Polar metabolites in the pancreas of younger adult human organ donors

Pancreata were recovered from brain-dead organ donors aged 20 to 39 whose organs were not used for transplant, sometimes because of conditions such as diabetes or obesity. Each organ was kept cold in preservation solution, divided into head, body and tail, and frozen. Extracts were measured with a targeted tandem mass spectrometry panel, so only a predefined set of small polar metabolites could be detected. The work checks whether metabolites that change with age in mouse organs also do so in human tissue.

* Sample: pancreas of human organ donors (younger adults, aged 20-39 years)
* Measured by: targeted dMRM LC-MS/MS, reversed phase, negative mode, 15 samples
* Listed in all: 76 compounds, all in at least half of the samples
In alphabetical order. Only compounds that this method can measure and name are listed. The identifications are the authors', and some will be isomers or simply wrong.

* 2-Oxoglutaric acid
* 2-Oxovaleric acid
* 2-Phosphoglyceric acid
* 4-Hydroxyglutamic acid
* 5'-Methylthioadenosine
* Aconitic acid
* Adenine
* Adenylosuccinic acid
* Arginine
* Asparagine
* Aspartic acid
* cAMP
* Carbamoylaspartic acid
* Carnitine
* CDP
* Citrulline
* CMP
* Creatine
* Creatinine
* Cystathionine
* Dihydroorotic acid
* dTDP
* dTTP
* FAD
* Fructose 1,6-bisphosphate
* gamma-Glutamylcysteine
* Glutamic acid
* Glutamine
* Glutathione
* Glutathione disulfide
* Glyceric acid
* Glycerol 3-phosphate
* Guanine
* Histidine
* Hypoxanthine
* IDP
* IMP
* Kynurenine
* Lactic acid
* Malic acid
* Methionine
* myo-Inositol
* N-Acetylaspartic acid
* N-Acetylaspartylglutamic acid
* N-Acetylglutamic acid
* N-Acetylneuraminic acid
* NAD+
* NADH
* NADP+
* Pantothenic acid
* Phosphoenolpyruvic acid
* Phosphoethanolamine
* Phosphoserine
* Proline
* Pyruvic acid
* Quinolinic acid
* Riboflavin
* S-Adenosylhomocysteine
* Sedoheptulose 7-phosphate
* Serine
* Sphinganine
* Succinic acid
* Taurine
* Taurocholic acid
* Threonine
* trans-4-Hydroxyproline
* Tryptophan
* Tyrosine
* UDP
* UDP-N-acetylglucosamine
* UMP
* Uracil
* Uridine
* UTP
* Xanthine
* Xanthosine

This list is not ordered by abundance. It spans central carbon metabolism, nucleotides, amino acids, redox cofactors such as NAD+, NADH, glutathione and glutathione disulfide, and trans-4-hydroxyproline, a product of collagen breakdown. Taurocholic acid is a bile acid and may come from bile in the common bile duct, which runs through the pancreatic head, or from blood, and donors may have had metabolic disease.